LOC100286003, Heat shock protein 90-6 mitochondrial, Zea mays [C0PDG3]

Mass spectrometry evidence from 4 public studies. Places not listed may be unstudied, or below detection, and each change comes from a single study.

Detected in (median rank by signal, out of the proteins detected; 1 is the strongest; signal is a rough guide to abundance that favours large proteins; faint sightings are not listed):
root — no. 780 of 3700 (2 studies, 640 to 920)
leaf — no. 1000 of 1500 (1 study)
embryo — no. 1200 of 1700 (1 study)

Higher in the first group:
PEG osmotic stress vs control in tolerant line [leaves of popcorn maize seedlings of the osmotic-tolerant inbred line 1824-2]: 2× (n=3)
PEG osmotic stress vs control in sensitive line [leaves of popcorn maize seedlings of the osmotic-sensitive inbred line 1877-3]: 2.5× (n=3)